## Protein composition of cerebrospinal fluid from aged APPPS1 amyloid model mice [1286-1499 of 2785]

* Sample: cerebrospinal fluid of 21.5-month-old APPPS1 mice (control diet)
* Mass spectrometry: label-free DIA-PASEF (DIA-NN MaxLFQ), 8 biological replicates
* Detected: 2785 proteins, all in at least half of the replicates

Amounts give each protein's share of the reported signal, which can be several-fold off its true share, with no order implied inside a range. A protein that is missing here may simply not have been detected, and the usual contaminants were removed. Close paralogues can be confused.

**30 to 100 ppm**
* 5430402E10Rik Predicted gene 14744 [B1AVU4]
* Acly ATP-citrate synthase [Q91V92]
* Acot1/Acot2 Acyl-coenzyme A thioesterase 1 [O55137]
* Acsm1 Acyl-coenzyme A synthetase ACSM1, mitochondrial [Q91VA0]
* Actn1 Alpha-actinin-1 [Q7TPR4]
* Adgrl2 Adhesion G protein-coupled receptor L2 [Q8JZZ7]
* Adipoq Adiponectin [Q60994]
* Ahcyl2/Ahcyl1 Putative adenosylhomocysteinase 3 [Q68FL4]
* Aldh4a1 Delta-1-pyrroline-5-carboxylate dehydrogenase, mitochondrial [Q8CHT0]
* Aldob Fructose-bisphosphate aldolase B [Q91Y97]
* Ampd3 AMP deaminase 3 [O08739]
* Anp32b Acidic leucine-rich nuclear phosphoprotein 32 family member B [Q9EST5]
* Ap2a2 AP-2 complex subunit alpha-2 [P17427]
* As3mt Arsenite methyltransferase [Q91WU5]
* Atox1 Copper transport protein ATOX1 [O08997]
* Atp1b1 Sodium/potassium-transporting ATPase subunit beta-1 [P14094]
* Atp1b3 Sodium/potassium-transporting ATPase subunit beta-3 [P97370]
* Atp6v1a V-type proton ATPase catalytic subunit A [P50516]
* B4galt1 Beta-1,4-galactosyltransferase 1 [P15535]
* Bace1 Beta-secretase 1 [P56818]
* Banf1 Barrier-to-autointegration factor [O54962]
* Bcat1 Branched-chain-amino-acid aminotransferase, cytosolic [P24288]
* Bpgm Bisphosphoglycerate mutase [P15327]
* Bsn Protein bassoon [O88737]
* Ca1 Carbonic anhydrase 1 [P13634]
* Capza1 F-actin-capping protein subunit alpha-1 [P47753]
* Capza2 F-actin-capping protein subunit alpha-2 [P47754]
* Carhsp1 Calcium-regulated heat stable protein 1 [Q9CR86]
* Cat Catalase [P24270]
* Cbr2 Carbonyl reductase [NADPH] 2 [P08074]
* Cd2ap CD2-associated protein [Q9JLQ0]
* Cdc37 Hsp90 co-chaperone Cdc37 [Q61081]
* Cdh11 Cadherin-11 [P55288]
* Cdh15 Cadherin-15 [P33146]
* Cela2a Chymotrypsin-like elastase family member 2A [P05208]
* Chst15 Carbohydrate sulfotransferase 15 [Q91XQ5]
* Cntnap2 Contactin-associated protein-like 2 [Q9CPW0]
* Col16a1 Collagen alpha-1(XVI) chain [Q8BLX7]
* Col6a1 Collagen alpha-1(VI) chain [Q04857]
* Col6a3 Collagen, type VI, alpha 3 [E9PWQ3]
* Cope Coatomer subunit epsilon [O89079]
* Cops4 COP9 signalosome complex subunit 4 [O88544]
* Coro1a Coronin-1A [O89053]
* Coro1c Coronin-1C [Q9WUM4]
* Cpd Carboxypeptidase D [O89001]
* Cs Citrate synthase, mitochondrial [Q9CZU6]
* Cse1l Exportin-2 [Q9ERK4]
* Ctnnb1/Jup Catenin beta-1 [Q02248]
* Cttn Src substrate cortactin [Q60598]
* Cuta Protein CutA [Q9CQ89]
* Cytl1 Cytokine-like 1 [A1E5L0]
* Dcbld2 Discoidin, CUB and LCCL domain-containing protein 2 [Q91ZV3]
* Ddx39b Spliceosome RNA helicase Ddx39b [Q9Z1N5]
* Dnm1 Dynamin-1 [P39053]
* Dpp3 Dipeptidyl peptidase 3 [Q99KK7]
* Ech1 Delta(3,5)-Delta(2,4)-dienoyl-CoA isomerase, mitochondrial [O35459]
* Eef1a2 Elongation factor 1-alpha 2 [P62631]
* Efna1 Ephrin-A1 [P52793]
* Ehd1 EH domain-containing protein 1 [Q9WVK4]
* Eif2s1 Eukaryotic translation initiation factor 2 subunit 1 [Q6ZWX6]
* Eif2s2 Eukaryotic translation initiation factor 2 subunit 2 [Q99L45]
* Eif3h Eukaryotic translation initiation factor 3 subunit H [Q91WK2]
* Eif4e Eukaryotic translation initiation factor 4E [P63073]
* Eif4g1 Eukaryotic translation initiation factor 4 gamma 1 [Q6NZJ6]
* Ensa Alpha-endosulfine [P60840]
* Erap1 Endoplasmic reticulum aminopeptidase 1 [Q9EQH2]
* Ewsr1 RNA-binding protein EWS [Q61545]
* Ezr Ezrin [P26040]
* Fgf1 Fibroblast growth factor 1 [P61148]
* Fgl2 Fibroleukin [P12804]
* Fhl2 Four and a half LIM domains protein 2 [O70433]
* Fkbp2 Peptidyl-prolyl cis-trans isomerase FKBP2 [P45878]
* Folr2 Folate receptor beta [Q05685]
* Gcn1 Stalled ribosome sensor GCN1 [E9PVA8]
* Gla Alpha-galactosidase A [P51569]
* Gmppb Mannose-1-phosphate guanylyltransferase catalytic subunit beta [Q8BTZ7]
* Gmpr2 GMP reductase 2 [Q99L27]
* Golm1 Golgi membrane protein 1 [Q91XA2]
* Gstm7 Glutathione S-transferase Mu 7 [Q80W21]
* H1-5 Histone H1.5 [P43276]
* H2-L H-2 class I histocompatibility antigen, L-D alpha chain [P01897]
* Hadh Hydroxyacyl-coenzyme A dehydrogenase, mitochondrial [Q61425]
* Hnrnpa1 Heterogeneous nuclear ribonucleoprotein A1 [P49312]
* Hspa12a Heat shock 70 kDa protein 12A [Q8K0U4]
* Hspa2 Heat shock-related 70 kDa protein 2 [P17156]
* Huwe1 E3 ubiquitin-protein ligase HUWE1 [Q7TMY8]
* Hyal1 Hyaluronidase-1 [Q91ZJ9]
* Hykk Hydroxylysine kinase [Q5U5V2]
* Idh3a Isocitrate dehydrogenase [NAD] subunit alpha, mitochondrial [Q9D6R2]
* Idi1 Isopentenyl-diphosphate Delta-isomerase 1 [P58044]
* Ighv1-81 Immunoglobulin heavy variable 1-81 [A0A075B5Y4]
* Ighv3-1 Immunoglobulin heavy variable 3-1 [A0A075B5S6]
* Igkv16-104 Immunoglobulin kappa variable 16-104 [A0A0B4J1I1]
* Igsf21 Immunoglobulin superfamily member 21 [Q7TNR6]
* Itgb2 Integrin beta-2 [P11835]
* Itgbl1 Integrin beta-like protein 1 [Q8VDV0]
* Kctd12 BTB/POZ domain-containing protein KCTD12 [Q6WVG3]
* Lactb2 Endoribonuclease LACTB2 [Q99KR3]
* Lamb1 Laminin subunit beta-1 [P02469]
* Lrp11 Low-density lipoprotein receptor-related protein 11 [Q8CB67]
* Lrp8 Low-density lipoprotein receptor-related protein 8 [Q924X6]
* Lrtm2 Leucine-rich repeat and transmembrane domain-containing protein 2 [Q8BGX3]
* Lypd6b Ly6/PLAUR domain-containing protein 6B [Q9D7F2]
* Lypla1 Acyl-protein thioesterase 1 [P97823]
* Map1a Microtubule-associated protein 1A [Q9QYR6]
* Mbl1 Mannose-binding protein A [P39039]
* Mdga1 MAM domain-containing glycosylphosphatidylinositol anchor protein 1 [Q0PMG2]
* Me1 NADP-dependent malic enzyme [P06801]
* Mertk Tyrosine-protein kinase Mer [Q60805]
* Mia3 Transport and Golgi organization protein 1 homolog [Q8BI84]
* Mog Myelin-oligodendrocyte glycoprotein [Q61885]
* Mpi Mannose-6-phosphate isomerase [Q924M7]
* Msln Mesothelin [Q61468]
* Myg1 MYG1 exonuclease [Q9JK81]
* Myh11/Myh9 Myosin-11 [O08638]
* Myo1c Unconventional myosin-Ic [Q9WTI7]
* Nans N-acetylneuraminate-9-phosphate synthase [Q99J77]
* Naxd ATP-dependent (S)-NAD(P)H-hydrate dehydratase [Q9CZ42]
* Ncstn Nicastrin [P57716]
* Nectin1 Nectin-1 [Q9JKF6]
* Npdc1 Neural proliferation differentiation and control protein 1 [Q64322]
* Npm1 Nucleophosmin [Q61937]
* Nucb2 Nucleobindin-2 [P81117]
* Oplah 5-oxoprolinase [Q8K010]
* P10404 MLV-related proviral Env polyprotein
* Paics Bifunctional phosphoribosylaminoimidazole carboxylase/phosphoribosylaminoimidazole succinocarboxamide synthetase [Q9DCL9]
* Pcdh17 Protocadherin 17 [E9PXF0]
* Pcdh9 Protocadherin 9 [F8VPK8]
* Pcdhgc5 Pcdhgc5 protein [Q91XW9]
* Pcyox1 Prenylcysteine oxidase 1 [Q9CQF9]
* Pde1a Dual specificity calcium/calmodulin-dependent 3',5'-cyclic nucleotide phosphodiesterase 1A [Q61481]
* Pdlim4 PDZ and LIM domain protein 4 [P70271]
* Pdxdc1 Pyridoxal-dependent decarboxylase domain-containing protein 1 [Q99K01]
* Pfkl ATP-dependent 6-phosphofructokinase, liver type [P12382]
* Phgdh D-3-phosphoglycerate dehydrogenase [Q61753]
* Pigr Polymeric immunoglobulin receptor [O70570]
* Pir Pirin [Q9D711]
* Pithd1 PITH domain-containing protein 1 [Q8BWR2]
* Plbd2 Putative phospholipase B-like 2 [Q3TCN2]
* Pld4 5'-3' exonuclease PLD4 [Q8BG07]
* Plin4 Perilipin-4 [O88492]
* Plod3 Multifunctional procollagen lysine hydroxylase and glycosyltransferase LH3 [Q9R0E1]
* Pls3 Plastin-3 [Q99K51]
* Ppil1 Peptidyl-prolyl cis-trans isomerase-like 1 [Q9D0W5]
* Prdx3 Thioredoxin-dependent peroxide reductase, mitochondrial [P20108]
* Prss23 Serine protease 23 [Q9D6X6]
* Psat1 Phosphoserine aminotransferase [Q99K85]
* Psma5 Proteasome subunit alpha type-5 [Q9Z2U1]
* Psmb2 Proteasome subunit beta type-2 [Q9R1P3]
* Psmb9 Proteasome subunit beta type-9 [P28076]
* Psmc3 26S proteasome regulatory subunit 6A [O88685]
* Psmd1 26S proteasome non-ATPase regulatory subunit 1 [Q3TXS7]
* Psmd13 26S proteasome non-ATPase regulatory subunit 13 [Q9WVJ2]
* Psmd3 26S proteasome non-ATPase regulatory subunit 3 [P14685]
* Psmd5 26S proteasome non-ATPase regulatory subunit 5 [Q8BJY1]
* Psmd7 26S proteasome non-ATPase regulatory subunit 7 [P26516]
* Psmd9 26S proteasome non-ATPase regulatory subunit 9 [Q9CR00]
* Ptprk Receptor-type tyrosine-protein phosphatase kappa [P35822]
* Ptprm Receptor-type tyrosine-protein phosphatase mu [P28828]
* Rab18 Ras-related protein Rab-18 [P35293]
* Rab1a Ras-related protein Rab-1A [P62821]
* Rab2a Ras-related protein Rab-2A [P53994]
* Rab4b Ras-related protein Rab-4B [Q91ZR1]
* Rabif Guanine nucleotide exchange factor MSS4 [Q91X96]
* Rap1a/Rap1b Ras-related protein Rap-1A [P62835]
* Rcsd1 CapZ-interacting protein [Q3UZA1]
* Ren1 Renin-1 [P06281]
* Rigi Antiviral innate immune response receptor RIG-I [Q6Q899]
* Rimoc1 RAB7A-interacting MON1-CCZ1 complex subunit 1 [Q8BR90]
* Rnase1 Ribonuclease pancreatic [P00683]
* Rpl10l/Rpl10 Large ribosomal subunit protein uL16-like [P86048]
* Rpl12 Large ribosomal subunit protein uL11 [P35979]
* Rpl18a Large ribosomal subunit protein eL20 [P62717]
* Rpl23 Large ribosomal subunit protein uL14 [P62830]
* Rpl24 Large ribosomal subunit protein eL24 [Q8BP67]
* Rpl37a Large ribosomal subunit protein eL43 [P61514]
* Rps10 Small ribosomal subunit protein eS10 [P63325]
* Rps6ka3 Ribosomal protein S6 kinase alpha-3 [P18654]
* S100a10 Protein S100-A10 [P08207]
* Scgb1b20 ABPA7 [E9PWZ2]
* Scn1b Sodium channel regulatory subunit beta-1 [P97952]
* Sdc4 Syndecan-4 [O35988]
* Sdha Succinate dehydrogenase [ubiquinone] flavoprotein subunit, mitochondrial [Q8K2B3]
* Sec23a Protein transport protein Sec23A [Q01405]
* Sec31a Protein transport protein Sec31A [Q3UPL0]
* Serpinb1a Leukocyte elastase inhibitor A [Q9D154]
* Siae Sialate O-acetylesterase [P70665]
* Skic8 Superkiller complex protein 8 [Q9ERF3]
* Slc22a6 Solute carrier family 22 member 6 [Q8VC69]
* Slc39a10 Zinc transporter ZIP10 [Q6P5F6]
* Slitrk5 SLIT and NTRK-like protein 5 [Q810B7]
* Snx1 Sorting nexin-1 [Q9WV80]
* Snx12 Sorting nexin-12 [O70493]
* Spring1 SREBP regulating gene protein [Q8BTG6]
* Stc2 Stanniocalcin-2 [O88452]
* Tafa2 Chemokine-like protein TAFA-2 [Q7TPG7]
* Tagln3 Transgelin-3 [Q9R1Q8]
* Tfg TFG protein [Q9Z1A1]
* Tgfb2 Transforming growth factor beta-2 proprotein [P27090]
* Tgfbr1 TGF-beta receptor type-1 [Q64729]
* Thop1 Thimet oligopeptidase [Q8C1A5]
* Tiprl TIP41-like protein [Q8BH58]
* Tmem132e Transmembrane protein 132E [Q6IEE6]
* Tmem9b Transmembrane protein 9B [Q9JJR8]
* Tnxb Tenascin XB [A0A5F8MPH8]
* Ttll12 Tubulin--tyrosine ligase-like protein 12 [Q3UDE2]
* Tubb2a/Tubb2b Tubulin beta-2A chain [Q7TMM9]
* Ube2i SUMO-conjugating enzyme UBC9 [P63280]
* Ube2k Ubiquitin-conjugating enzyme E2 K [P61087]
* Ube2m NEDD8-conjugating enzyme Ubc12 [P61082]
* Uchl3 Ubiquitin carboxyl-terminal hydrolase isozyme L3 [Q9JKB1]
* Vars1 Valine--tRNA ligase [Q9Z1Q9]
* Vps16 Vacuolar protein sorting-associated protein 16 homolog [Q920Q4]
* Zyx Zyxin [Q62523]